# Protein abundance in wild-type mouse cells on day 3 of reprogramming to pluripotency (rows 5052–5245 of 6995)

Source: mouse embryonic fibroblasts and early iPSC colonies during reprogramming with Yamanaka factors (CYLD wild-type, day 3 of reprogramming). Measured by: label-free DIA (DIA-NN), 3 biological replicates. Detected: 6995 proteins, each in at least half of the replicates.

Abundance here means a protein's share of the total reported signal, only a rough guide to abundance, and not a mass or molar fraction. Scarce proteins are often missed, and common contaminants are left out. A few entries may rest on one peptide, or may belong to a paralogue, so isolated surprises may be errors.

Etv6 (Transcription factor ETV6) [P97360]: 14 ppm; Tecpr1 (Tectonin beta-propeller repeat-containing protein 1) [Q80VP0]: 14 ppm; Nusap1 (Nucleolar and spindle-associated protein 1) [Q9ERH4]: 14 ppm; Sf3b5 (Splicing factor 3B subunit 5) [Q923D4]: 14 ppm; Mgmt (Methylated-DNA--protein-cysteine methyltransferase) [P26187]: 14 ppm; Dcun1d2/Dcun1d1 (DCN1-like protein 2) [Q8BZJ7]: 14 ppm; Adat1 (tRNA-specific adenosine deaminase 1) [Q9JHI2]: 14 ppm; Ndufa12 (NADH dehydrogenase [ubiquinone] 1 alpha subcomplex subunit 12) [Q7TMF3]: 14 ppm; Rttn (Rotatin) [Q8R4Y8]: 14 ppm; Nudt12 (NAD-capped RNA hydrolase NUDT12) [Q9DCN1]: 14 ppm; Epcam (Epithelial cell adhesion molecule) [Q99JW5]: 14 ppm; Ago1 (Protein argonaute-1) [Q8CJG1]: 14 ppm; Tmem259 (Membralin) [Q8CIV2]: 14 ppm; Casp6 (Caspase-6) [O08738]: 14 ppm; Ska3 (SKA complex subunit 3) [Q8C263]: 14 ppm; Rarg (Retinoic acid receptor gamma) [P18911]: 14 ppm; Cdc42bpg (Serine/threonine-protein kinase MRCK gamma) [Q80UW5]: 14 ppm; Mttp (Microsomal triglyceride transfer protein large subunit) [O08601]: 14 ppm; Prdm10 (PR domain zinc finger protein 10) [Q3UTQ7]: 14 ppm; Nkain4 (Sodium/potassium-transporting ATPase subunit beta-1-interacting protein 4) [Q9JMG4]: 14 ppm; Cnnm3/Cnnm4 (Metal transporter CNNM3) [Q32NY4]: 14 ppm; Arhgap5 (Rho GTPase-activating protein 5) [P97393]: 14 ppm; Adck1 (AarF domain-containing protein kinase 1) [Q9D0L4]: 14 ppm; Sirt5 (NAD-dependent protein deacylase sirtuin-5, mitochondrial) [Q8K2C6]: 14 ppm; Dlg5 (Disks large homolog 5) [E9Q9R9]: 14 ppm; Sipa1l1 (Signal-induced proliferation-associated 1-like protein 1) [Q8C0T5]: 14 ppm; Rmc1 (Regulator of MON1-CCZ1 complex) [Q8VC42]: 14 ppm.
Unc5b (Netrin receptor UNC5B) [Q8K1S3]: 14 ppm; Zfand3 (AN1-type zinc finger protein 3) [Q497H0]: 14 ppm; Limk2 (LIM domain kinase 2) [O54785]: 14 ppm; Col7a1 (Collagen alpha-1(VII) chain) [Q63870]: 14 ppm; Zcchc24 (Zinc finger CCHC domain-containing protein 24) [B2RVL6]: 14 ppm; Rhod (Rho-related GTP-binding protein RhoD) [P97348]: 14 ppm; Acvr1 (Activin receptor type-1) [P37172]: 14 ppm; Hycc1 (Hyccin) [Q6P9N1]: 14 ppm; Tmem70 (Transmembrane protein 70, mitochondrial) [Q921N7]: 14 ppm; Cracd (Capping protein-inhibiting regulator of actin dynamics) [Q5PR69]: 14 ppm; Cstf2 (Cleavage stimulation factor subunit 2) [Q8BIQ5]: 14 ppm; Pcbd2 (Pterin-4-alpha-carbinolamine dehydratase 2) [Q9CZL5]: 14 ppm; Pex12 (Peroxisome assembly protein 12) [Q8VC48]: 14 ppm; Hps5 (BLOC-2 complex member HPS5) [P59438]: 14 ppm; Ndor1 (NADPH-dependent diflavin oxidoreductase 1) [A2AI05]: 14 ppm; Echdc1 (Ethylmalonyl-CoA decarboxylase) [Q9D9V3]: 14 ppm; Orc3 (Origin recognition complex subunit 3) [Q9JK30]: 14 ppm; Fam98c (Family with sequence similarity 98, member C) [E9PYD1]: 14 ppm; Hdhd5 (Haloacid dehalogenase-like hydrolase domain-containing 5) [Q91WM2]: 14 ppm; Tmem256 (Transmembrane protein 256) [Q5F285]: 14 ppm; Engase (Cytosolic endo-beta-N-acetylglucosaminidase) [Q8BX80]: 14 ppm; Cnp (2',3'-cyclic-nucleotide 3'-phosphodiesterase) [P16330]: 14 ppm; Fmnl2 (Formin-like protein 2) [A2APV2]: 13 ppm; Inpp1 (Inositol polyphosphate 1-phosphatase) [P49442]: 13 ppm; Hpf1 (Histone PARylation factor 1) [Q8CFE2]: 13 ppm; Iqsec1 (IQ motif and SEC7 domain-containing protein 1) [Q8R0S2]: 13 ppm; Mocs3 (Adenylyltransferase and sulfurtransferase MOCS3) [A2BDX3]: 13 ppm.
Cacul1 (CDK2-associated and cullin domain-containing protein 1) [Q8R0X2]: 13 ppm; Atp5mj (ATP synthase F(0) complex subunit j, mitochondrial) [P56379]: 13 ppm; Dusp19 (Dual specificity protein phosphatase 19) [Q8K4T5]: 13 ppm; Iba57 (Iron-sulfur cluster assembly factor IBA57, mitochondrial) [Q8CAK1]: 13 ppm; Kntc1 (Kinetochore-associated protein 1) [Q8C3Y4]: 13 ppm; Kifap3 (Kinesin-associated protein 3) [P70188]: 13 ppm; Ptgr2 (Prostaglandin reductase 2) [Q8VDQ1]: 13 ppm; Llgl2 (LLGL scribble cell polarity complex component 2) [Q3TJ91]: 13 ppm; Med17 (Mediator of RNA polymerase II transcription subunit 17) [Q8VCD5]: 13 ppm; Ldb1 (LIM domain-binding protein 1) [P70662]: 13 ppm; Kdm5a (Lysine-specific demethylase 5A) [Q3UXZ9]: 13 ppm; Pdlim2 (PDZ and LIM domain protein 2) [Q8R1G6]: 13 ppm; Naga (Alpha-N-acetylgalactosaminidase) [Q9QWR8]: 13 ppm; Pip5k1c (Phosphatidylinositol 4-phosphate 5-kinase type-1 gamma) [O70161]: 13 ppm; Sts (Steryl-sulfatase) [P50427]: 13 ppm; Hddc2 (5'-deoxynucleotidase HDDC2) [Q3SXD3]: 13 ppm; Galnt10 (Polypeptide N-acetylgalactosaminyltransferase 10) [Q6P9S7]: 13 ppm; Actr8 (Actin-related protein 8) [Q8R2S9]: 13 ppm; Cenpa (Histone H3-like centromeric protein A) [O35216]: 13 ppm; Tmem263 (Transmembrane protein 263) [Q9DAM7]: 13 ppm; Dvl1 (Segment polarity protein dishevelled homolog DVL-1) [P51141]: 13 ppm; Rap2a (Ras-related protein Rap-2a) [Q80ZJ1]: 13 ppm; Lamb2 (Laminin subunit beta-2) [Q61292]: 13 ppm; Garre1 (Granule-associated Rac and RHOG effector 1) [Q8C5X1]: 13 ppm; Spint2 (Kunitz-type protease inhibitor 2) [Q9WU03]: 13 ppm; Plbd2 (Putative phospholipase B-like 2) [Q3TCN2]: 13 ppm; Smad3 (Mothers against decapentaplegic homolog 3) [Q8BUN5]: 13 ppm.
Wars2 (Tryptophan--tRNA ligase, mitochondrial) [Q9CYK1]: 13 ppm; Afap1 (Actin filament-associated protein 1) [Q80YS6]: 13 ppm; Rsrc2 (Arginine/serine-rich coiled-coil protein 2) [A2RTL5]: 13 ppm; Cgn (Cingulin) [P59242]: 13 ppm; Bmp1 (Bone morphogenetic protein 1) [P98063]: 13 ppm; Mettl14 (N(6)-adenosine-methyltransferase non-catalytic subunit METTL14) [Q3UIK4]: 13 ppm; Trappc3 (Trafficking protein particle complex subunit 3) [O55013]: 13 ppm; Ark2n (Protein ARK2N) [Q8BH50]: 13 ppm; Ndrg2 (Protein NDRG2) [Q9QYG0]: 13 ppm; Slc31a1 (High affinity copper uptake protein 1) [Q8K211]: 13 ppm; Csnk1g3 (Casein kinase I isoform gamma-3) [Q8C4X2]: 13 ppm; Ankzf1 (tRNA endonuclease ANKZF1) [Q80UU1]: 13 ppm; Ring1 (E3 ubiquitin-protein ligase RING1) [O35730]: 13 ppm; Vangl2 (Vang-like protein 2) [Q91ZD4]: 13 ppm; Fto (Alpha-ketoglutarate-dependent dioxygenase FTO) [Q8BGW1]: 13 ppm; Slc7a3 (Cationic amino acid transporter 3) [P70423]: 13 ppm; Nradd (Death domain-containing membrane protein NRADD) [Q8CJ26]: 13 ppm; Parp4 (Protein mono-ADP-ribosyltransferase PARP4) [E9PYK3]: 13 ppm; Sinhcaf (SIN3-HDAC complex-associated factor) [Q8C8M1]: 13 ppm; Hmg20b (SWI/SNF-related matrix-associated actin-dependent regulator of chromatin subfamily E member 1-related) [Q9Z104]: 13 ppm; Lman2l (VIP36-like protein) [P59481]: 13 ppm; Adar (Double-stranded RNA-specific adenosine deaminase) [Q99MU3]: 13 ppm; Mrps14 (Small ribosomal subunit protein uS14m) [Q9CR88]: 13 ppm; Ttl (Tubulin--tyrosine ligase) [P38585]: 13 ppm; Osgepl1 (tRNA N6-adenosine threonylcarbamoyltransferase, mitochondrial) [Q6PEB4]: 13 ppm; Tbc1d17 (TBC1 domain family member 17) [Q8BYH7]: 13 ppm; Yif1a (Protein YIF1A) [Q91XB7]: 13 ppm.
Stau2 (Double-stranded RNA-binding protein Staufen homolog 2) [Q8CJ67]: 13 ppm; Foxp4 (Forkhead box protein P4) [Q9DBY0]: 13 ppm; Trmt112 (Multifunctional methyltransferase subunit TRM112-like protein) [Q9DCG9]: 13 ppm; Tmprss13 (Transmembrane protease serine 13) [Q5U405]: 13 ppm; Orc1 (Origin recognition complex subunit 1) [Q9Z1N2]: 13 ppm; Erf (ETS domain-containing transcription factor ERF) [P70459]: 13 ppm; Trex1 (Three-prime repair exonuclease 1) [Q91XB0]: 13 ppm; Jun/Junb/Jund (Transcription factor Jun) [P05627]: 13 ppm; Tbc1d13 (TBC1 domain family member 13) [Q8R3D1]: 13 ppm; Q8C5K5 (Uncharacterized protein CXorf38 homolog): 13 ppm; Dvl2/Dvl3 (Segment polarity protein dishevelled homolog DVL-2) [Q60838]: 13 ppm; Gas1 (Growth arrest-specific protein 1) [Q01721]: 13 ppm; Cyp2j6 (Cytochrome P450 2J6) [O54750]: 13 ppm; Vav2 (Guanine nucleotide exchange factor VAV2) [Q60992]: 13 ppm; Dipk2a (Divergent protein kinase domain 2A) [Q3USZ8]: 13 ppm; Cdk5rap3 (CDK5 regulatory subunit-associated protein 3) [Q99LM2]: 13 ppm; Thbd (Thrombomodulin) [P15306]: 13 ppm; Nqo2 (Ribosyldihydronicotinamide dehydrogenase [quinone]) [Q9JI75]: 13 ppm; Uqcc4 (Ubiquinol-cytochrome c reductase complex assembly factor 4) [Q6RUT7]: 13 ppm; Glrx2 (Glutaredoxin-2, mitochondrial) [Q923X4]: 13 ppm; Gmpr (GMP reductase 1) [Q9DCZ1]: 13 ppm; Mlxip (MLX-interacting protein) [Q2VPU4]: 13 ppm; Bckdha (2-oxoisovalerate dehydrogenase subunit alpha, mitochondrial) [P50136]: 13 ppm; Hmox1 (Heme oxygenase 1) [P14901]: 13 ppm; Ap3s1 (AP-3 complex subunit sigma-1) [Q9DCR2]: 13 ppm; Peg3 (Paternally-expressed gene 3 protein) [Q3URU2]: 13 ppm; Arl6 (ADP-ribosylation factor-like protein 6) [O88848]: 13 ppm.
Taf5l (TAF5-like RNA polymerase II p300/CBP-associated factor-associated factor 65 kDa subunit 5L) [Q91WQ5]: 13 ppm; Cdc123 (Translation initiation factor eIF2 assembly protein) [Q8CII2]: 13 ppm; Dtx2 (Probable E3 ubiquitin-protein ligase DTX2) [Q8R3P2]: 13 ppm; Tmem186 (Transmembrane protein 186) [Q9CR76]: 13 ppm; Mpdz (Multiple PDZ domain protein) [Q8VBX6]: 13 ppm; Alg10b (Dol-P-Glc:Glc(2)Man(9)GlcNAc(2)-PP-Dol alpha-1,2-glucosyltransferase) [Q3UGP8]: 13 ppm; Fosl1 (Fos-related antigen 1) [P48755]: 13 ppm; Lgalsl (Galectin-related protein) [Q8VED9]: 13 ppm; Fbn2 (Fibrillin-2) [Q61555]: 13 ppm; Erlec1 (Endoplasmic reticulum lectin 1) [Q8VEH8]: 13 ppm; Tprn (Taperin) [A2AI08]: 13 ppm; Cdca2 (Cell division cycle-associated protein 2) [Q14B71]: 13 ppm; Obsl1 (Obscurin-like protein 1) [D3YYU8]: 13 ppm; Tmem131 (Transmembrane protein 131) [O70472]: 13 ppm; Lmbrd2 (G-protein coupled receptor-associated protein LMBRD2) [Q8C561]: 13 ppm; Dnajb2 (DnaJ homolog subfamily B member 2) [Q9QYI5]: 13 ppm; Washc1 (WASH complex subunit 1) [Q8VDD8]: 13 ppm; Plcd3 (1-phosphatidylinositol 4,5-bisphosphate phosphodiesterase delta-3) [Q8K2J0]: 13 ppm; Dcn (Decorin) [P28654]: 13 ppm; Cryzl1 (Quinone oxidoreductase-like protein 1) [Q921W4]: 13 ppm; Mecp2 (Methyl-CpG-binding protein 2) [Q9Z2D6]: 13 ppm; Ccdc97 (Coiled-coil domain-containing protein 97) [Q9DBT3]: 13 ppm; Rcor1 (REST corepressor 1) [Q8CFE3]: 13 ppm; Top3a/Top3b (DNA topoisomerase 3-alpha) [O70157]: 13 ppm; Tbc1d5 (TBC1 domain family member 5) [Q80XQ2]: 13 ppm; Shtn1 (Shootin-1) [Q8K2Q9]: 13 ppm; Emc3 (ER membrane protein complex subunit 3) [Q99KI3]: 13 ppm.
Srebf2 (Sterol regulatory element-binding protein 2) [Q3U1N2]: 13 ppm; Tent2 (Poly(A) RNA polymerase GLD2) [Q91YI6]: 13 ppm; Mospd1 (Motile sperm domain-containing protein 1) [Q8VEL0]: 13 ppm; Dna2/Upf1 (DNA replication ATP-dependent helicase/nuclease DNA2) [Q6ZQJ5]: 13 ppm; Gpc1 (Glypican-1) [Q9QZF2]: 13 ppm; Svep1 (Sushi, von Willebrand factor type A, EGF and pentraxin domain-containing protein 1) [A2AVA0]: 13 ppm; Mfn2 (Mitofusin-2) [Q80U63]: 13 ppm; Cpq (Carboxypeptidase Q) [Q9WVJ3]: 13 ppm; Tspan14 (Tetraspanin-14) [Q8QZY6]: 13 ppm; Acad11 (Acyl-CoA dehydrogenase family member 11) [Q80XL6]: 13 ppm; B3gat3 (Galactosylgalactosylxylosylprotein 3-beta-glucuronosyltransferase 3) [P58158]: 13 ppm; Pde4dip (Myomegalin) [Q80YT7]: 13 ppm; Ptges (Prostaglandin E synthase) [Q9JM51]: 13 ppm; Stk38l (Serine/threonine-protein kinase 38-like) [Q7TSE6]: 13 ppm; Nr2c2 (Nuclear receptor subfamily 2 group C member 2) [P49117]: 13 ppm; Snx15 (Sorting nexin-15) [Q91WE1]: 13 ppm; Atp2b4 (Plasma membrane calcium-transporting ATPase 4) [Q6Q477]: 13 ppm; Gtpbp10 (GTP-binding protein 10) [Q8K013]: 13 ppm; Rft1 (Man(5)GlcNAc(2)-PP-dolichol translocation protein RFT1) [Q8C3B8]: 13 ppm; Cacna2d1 (Voltage-dependent calcium channel subunit alpha-2/delta-1) [O08532]: 13 ppm; Mrpl50 (Large ribosomal subunit protein mL50) [Q8VDT9]: 13 ppm; Ptbp2 (Polypyrimidine tract-binding protein 2) [Q91Z31]: 13 ppm; Bltp2 (Bridge-like lipid transfer protein family member 2) [Q5SYL3]: 13 ppm; Chd2 (Chromodomain-helicase-DNA-binding protein 2) [E9PZM4]: 13 ppm; Kifc3 (Kinesin-like protein KIFC3) [O35231]: 13 ppm; Zcrb1 (Zinc finger CCHC-type and RNA-binding motif-containing protein 1) [Q9CZ96]: 13 ppm; Vps39 (Vam6/Vps39-like protein) [Q8R5L3]: 13 ppm.
Aebp1 (Adipocyte enhancer-binding protein 1) [Q640N1]: 13 ppm; Htt (Huntingtin) [P42859]: 13 ppm; Rbm45 (RNA-binding protein 45) [Q8BHN5]: 13 ppm; Rab23 (Ras-related protein Rab-23) [P35288]: 13 ppm; Pms1 (PMS1 homolog 1, mismatch repair system component) [Q8K119]: 13 ppm.